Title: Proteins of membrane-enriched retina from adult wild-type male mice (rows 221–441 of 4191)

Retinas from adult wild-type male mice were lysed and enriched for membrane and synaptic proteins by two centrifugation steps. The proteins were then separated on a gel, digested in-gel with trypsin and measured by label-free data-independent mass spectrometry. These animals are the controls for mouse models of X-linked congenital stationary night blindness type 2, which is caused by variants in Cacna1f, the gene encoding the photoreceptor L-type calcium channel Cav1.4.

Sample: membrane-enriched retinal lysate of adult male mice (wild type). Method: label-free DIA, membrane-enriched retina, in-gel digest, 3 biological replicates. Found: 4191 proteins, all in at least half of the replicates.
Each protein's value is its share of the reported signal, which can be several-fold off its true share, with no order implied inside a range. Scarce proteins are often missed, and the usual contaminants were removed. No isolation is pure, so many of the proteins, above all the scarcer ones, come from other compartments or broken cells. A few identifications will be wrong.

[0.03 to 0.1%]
4-aminobutyrate aminotransferase, mitochondrial (Abat) [P61922]; Very long-chain specific acyl-CoA dehydrogenase, mitochondrial (Acadvl) [P50544]; Acetyl-CoA acetyltransferase, mitochondrial (Acat1) [Q8QZT1]; ATP-citrate synthase (Acly) [Q91V92]; Beta-centractin (Actr1b) [Q8R5C5]; ATPase family gene 2 protein homolog A (Afg2a) [Q3UMC0]; Protein argonaute-2 (Ago2) [Q8CJG0]; 1-acyl-sn-glycerol-3-phosphate acyltransferase gamma (Agpat3) [Q9D517]; S-adenosylhomocysteine hydrolase-like protein 1 (Ahcyl1) [Q80SW1]; Succinate-semialdehyde dehydrogenase, mitochondrial (Aldh5a1) [Q8BWF0]; Fructose-bisphosphate aldolase C (Aldoc) [P05063]; Ankyrin-2 (Ank2) [Q8C8R3]; Annexin A5 (Anxa5) [P48036]; Annexin A6 (Anxa6) [P14824]; AP-1 complex subunit beta-1 (Ap1b1) [O35643]; AP-2 complex subunit beta (Ap2b1) [Q9DBG3]; Apoptosis inhibitor 5 (Api5) [O35841]; ADP-ribosylation factor-like protein 3 (Arl3) [Q9WUL7]; Sodium/potassium-transporting ATPase subunit beta-3 (Atp1b3) [P97370].
Sarcoplasmic/endoplasmic reticulum calcium ATPase 2 (Atp2a2) [O55143]; Plasma membrane calcium-transporting ATPase 1 (Atp2b1) [G5E829]; ATP synthase F(1) complex subunit delta, mitochondrial (Atp5f1d) [Q9D3D9]; ATP synthase F(0) complex subunit e, mitochondrial (Atp5me) [Q06185]; ATP synthase F(0) complex subunit f, mitochondrial (Atp5mf) [P56135]; V-type proton ATPase subunit C 1 (Atp6v1c1) [Q9Z1G3]; V-type proton ATPase subunit F (Atp6v1f) [Q9D1K2]; V-type proton ATPase subunit H (Atp6v1h) [Q8BVE3]; BBSome complex member BBS2 (Bbs2) [Q9CWF6]; D-beta-hydroxybutyrate dehydrogenase, mitochondrial (Bdh1) [Q80XN0]; Cell adhesion molecule 1 (Cadm1) [Q8R5M8]; Calcium/calmodulin-dependent protein kinase type II subunit delta (Camk2d) [Q6PHZ2]; Cullin-associated NEDD8-dissociated protein 1 (Cand1) [Q6ZQ38]; Calnexin (Canx) [P35564]; F-actin-capping protein subunit alpha-2 (Capza2) [P47754]; T-complex protein 1 subunit beta (Cct2) [P80314]; T-complex protein 1 subunit delta (Cct4) [P80315]; T-complex protein 1 subunit epsilon (Cct5) [P80316]; T-complex protein 1 subunit zeta (Cct6a) [P80317].
Phosphatidate cytidylyltransferase 2 (Cds2) [Q99L43]; Contactin-1 (Cntn1) [P12960]; Cytochrome c oxidase subunit 5B, mitochondrial (Cox5b) [P19536]; Cytochrome c oxidase subunit 6C (Cox6c) [Q9CPQ1]; Ceruloplasmin (Cp) [Q61147]; Carnitine O-palmitoyltransferase 1, liver isoform (Cpt1a) [P97742]; Dihydropyrimidinase-related protein 1 (Crmp1) [P97427]; Rootletin (Crocc) [Q8CJ40]; C-terminal-binding protein 2 (Ctbp2) [P56546]; Catenin beta-1 (Ctnnb1) [Q02248]; Cathepsin D (Ctsd) [P18242]; Dynactin subunit 2 (Dctn2) [Q99KJ8]; Dynactin subunit 4 (Dctn4) [Q8CBY8]; Probable ATP-dependent RNA helicase DDX17 (Ddx17) [Q501J6]; ATP-dependent RNA helicase DDX3X (Ddx3x) [Q62167]; DmX-like protein 2 (Dmxl2) [Q8BPN8]; Aspartyl aminopeptidase (Dnpep) [Q9Z2W0]; Cytoplasmic dynein 1 heavy chain 1 (Dync1h1) [Q9JHU4]; Elongation factor 1-gamma (Eef1g) [Q9D8N0].
Eukaryotic initiation factor 4A-I (Eif4a1) [P60843]; Eukaryotic initiation factor 4A-III (Eif4a3) [Q91VC3]; Eukaryotic translation initiation factor 4 gamma 2 (Eif4g2) [Q62448]; Endonuclease domain-containing 1 protein (Endod1) [Q8C522]; Gamma-enolase (Eno2) [P17183]; Protein 4.1 (Epb41) [P48193]; Band 4.1-like protein 3 (Epb41l3) [Q9WV92]; Bifunctional glutamate/proline--tRNA ligase (Eprs1) [Q8CGC7]; RNA-binding protein EWS (Ewsr1) [Q61545]; Ezrin (Ezr) [P26040]; Protocadherin Fat 3 (Fat3) [Q8BNA6]; Fumarate hydratase, mitochondrial (Fh) [P97807]; Fascin (Fscn1) [Q61553]; Far upstream element-binding protein 1 (Fubp1) [Q91WJ8]; RNA-binding protein FUS (Fus) [P56959]; Rab GDP dissociation inhibitor alpha (Gdi1) [P50396]; Guanine nucleotide-binding protein G(q) subunit alpha (Gnaq) [P21279]; Guanine nucleotide-binding protein G(I)/G(S)/G(T) subunit beta-2 (Gnb2) [P62880]; Gephyrin (Gphn) [Q8BUV3].
Neuronal membrane glycoprotein M6-a (Gpm6a) [P35802]; COP9 signalosome complex subunit 1 (Gps1) [Q99LD4]; Retinal guanylyl cyclase 2 (Gucy2f) [Q5SDA5]; Hemoglobin subunit beta-1 (Hbb-b1) [P02088]; Heterogeneous nuclear ribonucleoprotein D-like (Hnrnpdl) [Q9Z130]; Heterogeneous nuclear ribonucleoprotein U-like protein 2 (Hnrnpul2) [Q00PI9]; Heat shock protein HSP 90-beta (Hsp90ab1) [P11499]; Heat shock 70 kDa protein 1B (Hspa1b) [P17879]; Heat shock 70 kDa protein 4L (Hspa4l) [P48722]; Isoleucine--tRNA ligase, cytoplasmic (Iars1) [Q8BU30]; Immunoglobulin superfamily member 8 (Igsf8) [Q8R366]; Interleukin enhancer-binding factor 2 (Ilf2) [Q9CXY6]; Inosine-5'-monophosphate dehydrogenase 1 (Impdh1) [P50096]; Lysine--tRNA ligase (Kars1) [Q99MN1]; Potassium voltage-gated channel subfamily B member 1 (Kcnb1) [Q03717]; KH domain-containing, RNA-binding, signal transduction-associated protein 3 (Khdrbs3) [Q9R226]; L-lactate dehydrogenase B chain (Ldhb) [P16125]; Protein ERGIC-53 (Lman1) [Q9D0F3]; Lysophosphatidylcholine acyltransferase 2 (Lpcat2) [Q8BYI6].
Microtubule-actin cross-linking factor 1, isoforms 1/2/3/4 (Macf1) [Q9QXZ0]; Mitogen-activated protein kinase 1 (Mapk1) [P63085]; Malate dehydrogenase, cytoplasmic (Mdh1) [P14152]; MAGUK p55 subfamily member 2 (Mpp2) [Q9WV34]; Moesin (Msn) [P26041]; Mitochondrial carrier homolog 2 (Mtch2) [Q791V5]; Matrix-remodeling-associated protein 7 (Mxra7) [Q9CZH7]; Beta-soluble NSF attachment protein (Napb) [P28663]; Nucleolin (Ncl) [P09405]; NADH dehydrogenase [ubiquinone] 1 alpha subcomplex subunit 10, mitochondrial (Ndufa10) [Q99LC3]; NADH dehydrogenase [ubiquinone] 1 beta subcomplex subunit 11, mitochondrial (Ndufb11) [O09111]; NADH dehydrogenase [ubiquinone] iron-sulfur protein 3, mitochondrial (Ndufs3) [Q9DCT2]; NADH dehydrogenase [ubiquinone] flavoprotein 1, mitochondrial (Ndufv1) [Q91YT0]; NADH dehydrogenase [ubiquinone] flavoprotein 2, mitochondrial (Ndufv2) [Q9D6J6]; Protein NipSnap homolog 1 (Nipsnap1) [O55125]; Protein NipSnap homolog 2 (Nipsnap2) [O55126]; Nucleoside diphosphate kinase A (Nme1) [P15532]; Ribosome biogenesis protein NOP53 (Nop53) [Q8BK35]; Neurotrimin (Ntm) [Q99PJ0].
Ornithine aminotransferase, mitochondrial (Oat) [P29758]; Dynamin-like GTPase OPA1, mitochondrial (Opa1) [P58281]; Medium-wave-sensitive opsin 1 (Opn1mw) [O35599]; Protein disulfide-isomerase (P4hb) [P09103]; Proliferation-associated protein 2G4 (Pa2g4) [P50580]; Polyadenylate-binding protein 1 (Pabpc1) [P29341]; Poly(rC)-binding protein 2 (Pcbp2) [Q61990]; Rod cGMP-specific 3',5'-cyclic phosphodiesterase subunit alpha (Pde6a) [P27664]; ATP-dependent 6-phosphofructokinase, muscle type (Pfkm) [P47857]; Membrane-associated progesterone receptor component 1 (Pgrmc1) [O55022]; Prohibitin 1 (Phb1) [P67778]; Plexin-A1 (Plxna1) [P70206]; NADPH--cytochrome P450 reductase (Por) [P37040]; Peptidyl-prolyl cis-trans isomerase A (Ppia) [P17742]; Peroxiredoxin-1 (Prdx1) [P35700]; Peroxiredoxin-2 (Prdx2) [Q61171]; Peroxiredoxin-6 (Prdx6) [O08709]; Protein kinase C alpha type (Prkca) [P20444]; Glucosidase 2 subunit beta (Prkcsh) [O08795].
Pre-mRNA-processing factor 19 (Prpf19) [Q99KP6]; Pre-mRNA-processing-splicing factor 8 (Prpf8) [Q99PV0]; Phosphoribosyl pyrophosphate synthase-associated protein 2 (Prpsap2) [Q8R574]; Proteasome subunit alpha type-1 (Psma1) [Q9R1P4]; Proteasome subunit alpha type-4 (Psma4) [Q9R1P0]; Proteasome subunit alpha type-6 (Psma6) [Q9QUM9]; Proteasome subunit alpha type-7 (Psma7) [Q9Z2U0]; 26S proteasome regulatory subunit 4 (Psmc1) [P62192]; Paraspeckle component 1 (Pspc1) [Q8R326]; Polypyrimidine tract-binding protein 2 (Ptbp2) [Q91Z31]; Transcriptional activator protein Pur-alpha (Pura) [P42669]; Transcriptional regulator protein Pur-beta (Purb) [O35295]; Glycogen phosphorylase, muscle form (Pygm) [Q9WUB3]; Ras-related protein Rab-11B (Rab11b) [P46638]; Ras-related protein Rab-14 (Rab14) [Q91V41]; Ras-related protein Rab-1A (Rab1a) [P62821]; Ras-related protein Rab-5C (Rab5c) [P35278]; Ras-related protein Rab-6A (Rab6a) [P35279]; Ras-related protein Rab-7a (Rab7a) [P51150].
Ras-related C3 botulinum toxin substrate 1 (Rac1) [P63001]; Small ribosomal subunit protein RACK1 (Rack1) [P68040]; GTP-binding nuclear protein Ran (Ran) [P62827]; Ras-related protein Rap-1A (Rap1a) [P62835]; Retinol dehydrogenase 12 (Rdh12) [Q8BYK4]; Mitochondrial Rho GTPase 1 (Rhot1) [Q8BG51]; Mitochondrial Rho GTPase 2 (Rhot2) [Q8JZN7]; Retinaldehyde-binding protein 1 (Rlbp1) [Q9Z275]; Large ribosomal subunit protein uL16 (Rpl10) [Q6ZWV3]; Large ribosomal subunit protein uL1 (Rpl10a) [P53026]; Large ribosomal subunit protein uL5 (Rpl11) [Q9CXW4]; Large ribosomal subunit protein eL13 (Rpl13) [P47963]; Large ribosomal subunit protein eL14 (Rpl14) [Q9CR57]; Large ribosomal subunit protein eL15 (Rpl15) [Q9CZM2]; Large ribosomal subunit protein eL18 (Rpl18) [P35980]; Large ribosomal subunit protein eL27 (Rpl27) [P61358]; Large ribosomal subunit protein uL3 (Rpl3) [P27659]; Large ribosomal subunit protein uL18 (Rpl5) [P47962]; Large ribosomal subunit protein eL6 (Rpl6) [P47911].
Large ribosomal subunit protein uL30 (Rpl7) [P14148]; Dolichyl-diphosphooligosaccharide--protein glycosyltransferase subunit 1 (Rpn1) [Q91YQ5]; Small ribosomal subunit protein uS15 (Rps13) [P62301]; Small ribosomal subunit protein uS11 (Rps14) [P62264]; Small ribosomal subunit protein uS13 (Rps18) [P62270]; Small ribosomal subunit protein eS25 (Rps25) [P62852]; Small ribosomal subunit protein eS26 (Rps26) [P62855]; Small ribosomal subunit protein eS1 (Rps3a) [P97351]; Small ribosomal subunit protein eS6 (Rps6) [P62754]; RNA-splicing ligase RtcB homolog (Rtcb) [Q99LF4]; RNA transcription, translation and transport factor protein (RTRAF) [Q9CQE8]; Scaffold attachment factor B1 (Safb) [D3YXK2]; Sorting and assembly machinery component 50 homolog (Samm50) [Q8BGH2]; Secretory carrier-associated membrane protein 5 (Scamp5) [Q9JKD3]; Saccharopine dehydrogenase-like oxidoreductase (Sccpdh) [Q8R127]; Succinate dehydrogenase [ubiquinone] flavoprotein subunit, mitochondrial (Sdha) [Q8K2B3]; Succinate dehydrogenase [ubiquinone] iron-sulfur subunit, mitochondrial (Sdhb) [Q9CQA3]; Vesicle-trafficking protein SEC22b (Sec22b) [O08547]; Septin-4 (Septin4) [P28661].
Splicing factor 3B subunit 1 (Sf3b1) [Q99NB9]; Splicing factor 3B subunit 3 (Sf3b3) [Q921M3]; Sideroflexin-1 (Sfxn1) [Q99JR1]; Sideroflexin-5 (Sfxn5) [Q925N0]; Monocarboxylate transporter 1 (Slc16a1) [P53986]; Sodium- and chloride-dependent GABA transporter 1 (Slc6a1) [P31648]; Sodium- and chloride-dependent glycine transporter 1 (Slc6a9) [P28571]; Sarcolemmal membrane-associated protein (Slmap) [Q3URD3]; Sphingomyelin phosphodiesterase 2 (Smpd2) [O70572]; Clathrin coat assembly protein AP180 (Snap91) [Q61548]; Staphylococcal nuclease domain-containing protein 1 (Snd1) [Q78PY7]; U1 small nuclear ribonucleoprotein 70 kDa (Snrnp70) [Q62376]; Spectrin alpha chain, non-erythrocytic 1 (Sptan1) [P16546]; Spectrin beta chain, non-erythrocytic 1 (Sptbn1) [Q62261]; Serine/arginine-rich splicing factor 1 (Srsf1) [Q6PDM2]; Succinate--CoA ligase [ADP/GDP-forming] subunit alpha, mitochondrial (Suclg1) [Q9WUM5]; Synapsin-1 (Syn1) [O88935]; Synaptogyrin-3 (Syngr3) [Q8R191]; Synaptoporin (Synpr) [Q8BGN8].
TAR DNA-binding protein 43 (Tardbp) [Q921F2]; Threonine synthase-like 1 (Thnsl1) [Q8BH55]; Cell cycle control protein 50A (Tmem30a) [Q8VEK0]; Tenascin-R (Tnr) [Q8BYI9]; Mitochondrial import receptor subunit TOM70 (Tomm70) [Q9CZW5]; Thioredoxin-like protein 1 (Txnl1) [Q8CDN6]; Ubiquitin-like modifier-activating enzyme 1 (Uba1) [Q02053]; Cytochrome b-c1 complex subunit Rieske, mitochondrial (Uqcrfs1) [Q9CR68]; Vesicle-associated membrane protein 2 (Vamp2) [P63044]; Synaptic vesicle membrane protein VAT-1 homolog (Vat1) [Q62465]; WD repeat-containing protein 1 (Wdr1) [O88342]; 14-3-3 protein gamma (Ywhag) [P61982].